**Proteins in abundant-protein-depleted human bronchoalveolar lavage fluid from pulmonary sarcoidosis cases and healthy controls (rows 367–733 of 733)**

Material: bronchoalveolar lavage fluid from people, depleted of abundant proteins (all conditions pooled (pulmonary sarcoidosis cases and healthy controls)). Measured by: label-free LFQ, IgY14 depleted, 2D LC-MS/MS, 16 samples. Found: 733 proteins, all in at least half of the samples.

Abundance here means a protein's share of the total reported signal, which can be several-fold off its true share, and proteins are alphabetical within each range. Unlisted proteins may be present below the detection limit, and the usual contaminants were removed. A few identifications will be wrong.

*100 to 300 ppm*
gene name,protein name
ABI3BP,Target of Nesh-SH3
ACTN1,Alpha-actinin-1
ADGRF5,Adhesion G protein-coupled receptor F5
ALDH9A1,4-trimethylaminobutyraldehyde dehydrogenase
ANPEP,Aminopeptidase N
ANXA6,Annexin A6
B3GNT8,"UDP-GlcNAc:betaGal beta-1,3-N-acetylglucosaminyltransferase 8"
CAT,Catalase
CFP,Properdin
ENO2,Gamma-enolase
FCGR2A/FCGR2C,Low affinity immunoglobulin gamma Fc region receptor II-a
HLA-A,"HLA class I histocompatibility antigen, A alpha chain"
IGHG4,Immunoglobulin heavy constant gamma 4
IGHV3-74,Immunoglobulin heavy variable 3-74
IGLV8-61,Immunoglobulin lambda variable 8-61
IL1RAP,Interleukin-1 receptor accessory protein
ISOC1,Isochorismatase domain-containing protein 1
IST1,IST1 homolog
ORM1,Alpha-1-acid glycoprotein 1
PRDX2,Peroxiredoxin-2
QNG1,Queuosine 5'-phosphate N-glycosylase/hydrolase
RAP1A,Ras-related protein Rap-1A
TXN,Thioredoxin

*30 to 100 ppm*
gene,protein name
A0A0G2JRQ6,Ig-like domain-containing protein
ACO2,"Aconitate hydratase, mitochondrial"
ACOT1/ACOT2,Acyl-coenzyme A thioesterase 1
ADH1C/ADH1B/ADH1A,Alcohol dehydrogenase 1C
ADK,Adenosine kinase
ADPRS,ADP-ribosylhydrolase ARH3
AGA,N(4)-(beta-N-acetylglucosaminyl)-L-asparaginase
AGR2,Anterior gradient protein 2 homolog
AKR1C1,Aldo-keto reductase family 1 member C1
ALAD,Delta-aminolevulinic acid dehydratase
ALPG/ALPP,"Alkaline phosphatase, germ cell type"
ANXA11,Annexin A11
ANXA7,Annexin A7
ANXA8L1/ANXA8,Annexin A8-like protein 1
AOC3,Amine oxidase [copper-containing] 3
APOB,Apolipoprotein B-100
ARG1,Arginase-1
ARRDC1,Arrestin domain-containing protein 1
ARSA,Arylsulfatase A
ATP1A1/ATP1A3,Sodium/potassium-transporting ATPase subunit alpha-1
B4GAT1,"Beta-1,4-glucuronyltransferase 1"
BAIAP2,BAR/IMD domain-containing adapter protein 2
BCHE,Cholinesterase
BDH2,Dehydrogenase/reductase SDR family member 6
BLMH,Bleomycin hydrolase
BLVRA,Biliverdin reductase A
BPNT1,"3'(2'),5'-bisphosphate nucleotidase 1"
BROX,BRO1 domain-containing protein BROX
C16orf89,UPF0764 protein C16orf89
C1R,Complement C1r subcomponent
C1RL,Complement C1r subcomponent-like protein
C4B,Complement C4-B
C4BPA,C4b-binding protein alpha chain
C8A,Complement component C8 alpha chain
C8G,Complement component C8 gamma chain
CACNA2D2,Voltage-dependent calcium channel subunit alpha-2/delta-2
CADM4,Cell adhesion molecule 4
CALR,Calreticulin
CAP1,Adenylyl cyclase-associated protein 1
CAPN1,Calpain-1 catalytic subunit
CAPZA2,F-actin-capping protein subunit alpha-2
CAST,Calpastatin
CAV3/CAV1,Caveolin-3
CD151,CD151 antigen
CD47,Leukocyte surface antigen CD47
CD93,Complement component C1q receptor
CDC42,Cell division control protein 42 homolog
CDH1,Cadherin-1
CHL1,Neural cell adhesion molecule L1-like protein
CHMP1B,Charged multivesicular body protein 1b
CIB1,Calcium and integrin-binding protein 1
CKB,Creatine kinase B-type
CLIC3,Chloride intracellular channel protein 3
CLTC,Clathrin heavy chain 1
COL4A1,Collagen alpha-1(IV) chain
COL4A2,Collagen alpha-2(IV) chain
COL6A3,Collagen alpha-3(VI) chain
COMP,Cartilage oligomeric matrix protein
CPM,Carboxypeptidase M
CPNE3,Copine-3
CPQ,Carboxypeptidase Q
CRISP3,Cysteine-rich secretory protein 3
CRP,C-reactive protein
CRYZ,Quinone oxidoreductase
CS,"Citrate synthase, mitochondrial"
CSF1R,Macrophage colony-stimulating factor 1 receptor
CTBS,Di-N-acetylchitobiase
CTSL,Procathepsin L
CYB5R2,NADH-cytochrome b5 reductase 2
CYCS,Cytochrome c
DBH,Dopamine beta-hydroxylase
DCBLD2,"Discoidin, CUB and LCCL domain-containing protein 2"
DDB1,DNA damage-binding protein 1
DDR1,Epithelial discoidin domain-containing receptor 1
DEFA3/DEFA1,Neutrophil defensin 3
DNPH1,5-hydroxymethyl-dUMP N-hydrolase
DPYD,Dihydropyrimidine dehydrogenase [NADP(+)]
DSTN,Destrin
E7ETN3,Complement C2
ECH1,"Delta(3,5)-Delta(2,4)-dienoyl-CoA isomerase, mitochondrial"
EEF2,Elongation factor 2
EHD1/EHD3,EH domain-containing protein 1
EHD2,EH domain-containing protein 2
EIF4A1,Eukaryotic initiation factor 4A-I
EIF6,Eukaryotic translation initiation factor 6
EPHB4,Ephrin type-B receptor 4
EPS8,Epidermal growth factor receptor kinase substrate 8
ERAP1,Endoplasmic reticulum aminopeptidase 1
ERICH3,Glutamate-rich protein 3
FAM3C,Protein FAM3C
FBLN1,Fibulin-1
FCN3,Ficolin-3
FKBP1A,Peptidyl-prolyl cis-trans isomerase FKBP1A
FREM2,FRAS1-related extracellular matrix protein 2
FUCA1,Tissue alpha-L-fucosidase
FUCA2,Plasma alpha-L-fucosidase
GCHFR,GTP cyclohydrolase 1 feedback regulatory protein
GGH,Gamma-glutamyl hydrolase
GGT1/GGT3P/GGT2P,Glutathione hydrolase 1 proenzyme
GLB1,Beta-galactosidase
GLIPR2,Golgi-associated plant pathogenesis-related protein 1
GLUL,Glutamine synthetase
GNA11/GNA14,Guanine nucleotide-binding protein subunit alpha-11
GNB1,Guanine nucleotide-binding protein G(I)/G(S)/G(T) subunit beta-1
GNB2/GNB4,Guanine nucleotide-binding protein G(I)/G(S)/G(T) subunit beta-2
GOLM1,Golgi membrane protein 1
GPRC5C,G-protein coupled receptor family C group 5 member C
GRB2,Growth factor receptor-bound protein 2
GRHPR,Glyoxylate reductase/hydroxypyruvate reductase
GUSB,Beta-glucuronidase
H2AC20/H2AC4/H2AC11/…,Histone H2A type 2-C
H2BC11/H2BC12L/H2BC4/…,Histone H2B type 1-J
H4C1,Histone H4
HEBP2,Heme-binding protein 2
HGFAC,Hepatocyte growth factor activator serine protease
HK3,Hexokinase-3
HRG,Histidine-rich glycoprotein
HSP90AB1,Heat shock protein HSP 90-beta
HSPA4,Heat shock 70 kDa protein 4
HSPG2,Basement membrane-specific heparan sulfate proteoglycan core protein
IGF2R,Cation-independent mannose-6-phosphate receptor
IGFBP7,Insulin-like growth factor-binding protein 7
IGHA2,Immunoglobulin heavy constant alpha 2
IGHV1-18,Immunoglobulin heavy variable 1-18
IGHV4-59/IGHV4-38-2/IGHV4-30-4/…,Immunoglobulin heavy variable 4-59
IGKV1-27/IGKV1-8/IGKV1-9,Immunoglobulin kappa variable 1-27
IGKV1-33/IGKV1D-33,Immunoglobulin kappa variable 1-33
IGKV2-24/IGKV2D-24,Immunoglobulin kappa variable 2-24
IGLV1-47/IGLV1-44,Immunoglobulin lambda variable 1-47
IQGAP1,Ras GTPase-activating-like protein IQGAP1
ITGB1,Integrin beta-1
ITGB2,Integrin beta-2
LAP3,Cytosol aminopeptidase
LHPP,Phospholysine phosphohistidine inorganic pyrophosphate phosphatase
LSAMP,Limbic system-associated membrane protein
LSR,Lipolysis-stimulated lipoprotein receptor
MAN2A2,Alpha-mannosidase 2x
MAN2B1,Lysosomal alpha-mannosidase
MCAM,Cell surface glycoprotein MUC18
MDH2,"Malate dehydrogenase, mitochondrial"
ME1,NADP-dependent malic enzyme
MEGF8,Multiple epidermal growth factor-like domains protein 8
MMP9,Matrix metalloproteinase-9
MSMB,Beta-microseminoprotein
MYDGF,Myeloid-derived growth factor
MYG1,MYG1 exonuclease
NAGK,N-acetyl-D-glucosamine kinase
NAPRT,Nicotinate phosphoribosyltransferase
NHERF1,Na(+)/H(+) exchange regulatory cofactor NHE-RF1
NIF3L1,NIF3-like protein 1
NIT2,Omega-amidase NIT2
NT5E,5'-nucleotidase
NUCB1,Nucleobindin-1
NUDT14,Uridine diphosphate glucose pyrophosphatase NUDT14
PAM,Peptidyl-glycine alpha-amidating monooxygenase
PCBD1,Pterin-4-alpha-carbinolamine dehydratase
PCBP1,Poly(rC)-binding protein 1
PDCD1LG2,Programmed cell death 1 ligand 2
PFAS,Phosphoribosylformylglycinamidine synthase
PGM2,Phosphopentomutase
PHPT1,14 kDa phosphohistidine phosphatase
PILRA,Paired immunoglobulin-like type 2 receptor alpha
PLG,Plasminogen
PLXNB2,Plexin-B2
PON1,Serum paraoxonase/arylesterase 1
PPIL1,Peptidyl-prolyl cis-trans isomerase-like 1
PRDX6,Peroxiredoxin-6
PREP,Prolyl endopeptidase
PSMB3,Proteasome subunit beta type-3
PSMB7,Proteasome subunit beta type-7
PSMB8,Proteasome subunit beta type-8
PSPH,Phosphoserine phosphatase
PTGES3,Prostaglandin E synthase 3
PTGR1,Prostaglandin reductase 1
PTPRG,Receptor-type tyrosine-protein phosphatase gamma
PYCARD,Apoptosis-associated speck-like protein containing a CARD
RAB8A,Ras-related protein Rab-8A
RBKS,Ribokinase
RHOA/RHOC,Transforming protein RhoA
RRAS,Ras-related protein R-Ras
RTN4R,Reticulon-4 receptor
S100A4,Protein S100-A4
SARG,Specifically androgen-regulated gene protein
SGSH,N-sulphoglucosamine sulphohydrolase
SIAE,Sialate O-acetylesterase
SIGLEC14,Sialic acid-binding Ig-like lectin 14
SLC34A2,Sodium-dependent phosphate transport protein 2B
SLC3A2,Amino acid transporter heavy chain SLC3A2
SLPI,Antileukoproteinase
SOD2,"Superoxide dismutase [Mn], mitochondrial"
SORD,Sorbitol dehydrogenase
STEAP4,Metalloreductase STEAP4
STXBP2,Syntaxin-binding protein 2
TAGLN2,Transgelin-2
TBCA,Tubulin-specific chaperone A
TFRC,Transferrin receptor protein 1
TGM2,Protein-glutamine gamma-glutamyltransferase 2
TMC4,Transmembrane channel-like protein
TMPRSS2,Transmembrane protease serine 2
TPM4,Tropomyosin alpha-4 chain
TPP1,Tripeptidyl-peptidase 1
TSG101,Tumor susceptibility gene 101 protein
TXNL1,Thioredoxin-like protein 1
TYMP,Thymidine phosphorylase
UBE2N/UBE2NL,Ubiquitin-conjugating enzyme E2 N
UGP2,UTP--glucose-1-phosphate uridylyltransferase
UROD,Uroporphyrinogen decarboxylase
VASN,Vasorin
VCAM1,Vascular cell adhesion protein 1
VCAN,Versican core protein
VCP,Transitional endoplasmic reticulum ATPase
VPS4B,Vacuolar protein sorting-associated protein 4B
VTN,Vitronectin

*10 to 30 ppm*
symbol,name
ACP1,Low molecular weight phosphotyrosine protein phosphatase
AGRN,Agrin
AKR1B10,Aldo-keto reductase family 1 member B10
AKR1C3/AKR1C4,Aldo-keto reductase family 1 member C3
ALDH7A1,Alpha-aminoadipic semialdehyde dehydrogenase
ALDOC,Fructose-bisphosphate aldolase C
ARPC4,Actin-related protein 2/3 complex subunit 4
ATIC,Bifunctional purine biosynthesis protein ATIC
B3GNT2,"N-acetyllactosaminide beta-1,3-N-acetylglucosaminyltransferase 2"
BLVRB,Flavin reductase (NADPH)
BPGM,Bisphosphoglycerate mutase
C11orf52,Uncharacterized protein C11orf52
CCT8,T-complex protein 1 subunit theta
CD101,Immunoglobulin superfamily member 2
CFHR1,Complement factor H-related protein 1
CLDN18,Claudin-18
CMPK1,UMP-CMP kinase
CNDP1,Beta-Ala-His dipeptidase
COL6A1,Collagen alpha-1(VI) chain
COLEC12,Collectin-12
CSF1,Macrophage colony-stimulating factor 1
CSPG4,Chondroitin sulfate proteoglycan 4
CYFIP1/CYFIP2,Cytoplasmic FMR1-interacting protein 1
CYRIB,CYFIP-related Rac1 interactor B
DDT/DDTL,D-dopachrome decarboxylase
DIP2B,Disco-interacting protein 2 homolog B
DSC2,Desmocollin-2
DSP,Desmoplakin
EEF1G,Elongation factor 1-gamma
ENDOD1,Endonuclease domain-containing 1 protein
EPS8L1,Epidermal growth factor receptor kinase substrate 8-like protein 1
ERP29,Endoplasmic reticulum resident protein 29
FSTL3,Follistatin-related protein 3
G6PD,Glucose-6-phosphate 1-dehydrogenase
GART,Trifunctional purine biosynthetic protein adenosine-3
GBE1,"1,4-alpha-glucan-branching enzyme"
GLA,Alpha-galactosidase A
GLRX,Glutaredoxin-1
GMFG,Glia maturation factor gamma
GOT2,"Aspartate aminotransferase, mitochondrial"
GPC4,Glypican-4
GPM6A,Neuronal membrane glycoprotein M6-a
GPX1,Glutathione peroxidase 1
GRN,Progranulin
GUK1,Guanylate kinase
HK1,Hexokinase-1
HLA-DQB1,"HLA class II histocompatibility antigen, DQ beta 1 chain"
HSP90B1,Endoplasmin
HSPB1,Heat shock protein beta-1
HSPD1,"60 kDa heat shock protein, mitochondrial"
HYI,Putative hydroxypyruvate isomerase
IGHD,Immunoglobulin heavy constant delta
IGSF8,Immunoglobulin superfamily member 8
IL18,Interleukin-18
ITGA3,Integrin alpha-3
JUP,Junction plakoglobin
KLKB1,Plasma kallikrein
LANCL1,Glutathione S-transferase LANCL1
LASP1,LIM and SH3 domain protein 1
LGALS9/LGALS9C/LGALS9B,Galectin-9
LYN,Tyrosine-protein kinase Lyn
MANBA,Beta-mannosidase
MAT2A,S-adenosylmethionine synthase isoform type-2
MPO,Myeloperoxidase
MVP,Major vault protein
MYO1C,Unconventional myosin-Ic
MYOF,Myoferlin
NAGPA,N-acetylglucosamine-1-phosphodiester alpha-N-acetylglucosaminidase
NHERF2,Na(+)/H(+) exchange regulatory cofactor NHE-RF2
NIBAN2,Protein Niban 2
NPEPL1,Probable aminopeptidase NPEPL1
NPM1,Nucleophosmin
NQO1,NAD(P)H dehydrogenase [quinone] 1
NSFL1C,NSFL1 cofactor p47
NUDT5,ADP-sugar pyrophosphatase
OLA1,Obg-like ATPase 1
PAFAH1B3,Platelet-activating factor acetylhydrolase IB subunit alpha1
PECAM1,Platelet endothelial cell adhesion molecule
PHYKPL,5-phosphohydroxy-L-lysine phospho-lyase
PLBD2,Putative phospholipase B-like 2
PLSCR3,Phospholipid scramblase 3
PPIH,Peptidyl-prolyl cis-trans isomerase H
PRKCSH,Glucosidase 2 subunit beta
PSMB5,Proteasome subunit beta type-5
RAB7A,Ras-related protein Rab-7a
RABGGTB,Geranylgeranyl transferase type-2 subunit beta
RAN,GTP-binding nuclear protein Ran
ROS1,Proto-oncogene tyrosine-protein kinase ROS
RP2,Protein XRP2
RPS10,Small ribosomal subunit protein eS10
SCGB3A1,Secretoglobin family 3A member 1
SELL,L-selectin
SERPINA4,Kallistatin
SERPINA5,Plasma serine protease inhibitor
SERPINB9,Serpin B9
SHBG,Sex hormone-binding globulin
SLC44A4,Choline transporter-like protein 4
SPR,Sepiapterin reductase
STX7,Syntaxin-7
TGOLN2,Trans-Golgi network integral membrane protein 2
THOP1,Thimet oligopeptidase
TPK1,Thiamine pyrophosphokinase 1
TREM1,Triggering receptor expressed on myeloid cells 1
TRHDE,Thyrotropin-releasing hormone-degrading ectoenzyme
TXNDC5,Thioredoxin domain-containing protein 5
UBA3,NEDD8-activating enzyme E1 catalytic subunit
UCHL1,Ubiquitin carboxyl-terminal hydrolase isozyme L1
VIM,Vimentin
VPS4A,Vacuolar protein sorting-associated protein 4A
YES1,Tyrosine-protein kinase Yes

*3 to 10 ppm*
gene,name
ATP13A4,Probable cation-transporting ATPase 13A4
C1QBP,"Complement component 1 Q subcomponent-binding protein, mitochondrial"
CDH13,Cadherin-13
CHMP2A,Charged multivesicular body protein 2a
GNA13,Guanine nucleotide-binding protein subunit alpha-13
HNRNPA1/HNRNPA1L3/HNRNPA1L2,Heterogeneous nuclear ribonucleoprotein A1
HNRNPK,Heterogeneous nuclear ribonucleoprotein K
JMJD7,Bifunctional peptidase and (3S)-lysyl hydroxylase JMJD7
KRT7,"Keratin, type II cytoskeletal 7"
KRT8,"Keratin, type II cytoskeletal 8"
LSP1,Lymphocyte-specific protein 1
NAE1,NEDD8-activating enzyme E1 regulatory subunit
PNP,Purine nucleoside phosphorylase
PPP1CB/PPP1CC,Serine/threonine-protein phosphatase PP1-beta catalytic subunit
RAB10,Ras-related protein Rab-10
RNASE1,Ribonuclease pancreatic
SET/SETSIP,Protein SET
SLC1A1,Excitatory amino acid transporter 3
SLC25A6/SLC25A4,ADP/ATP translocase 3
SLC2A3/SLC2A14,"Solute carrier family 2, facilitated glucose transporter member 3"
SNX12,Sorting nexin-12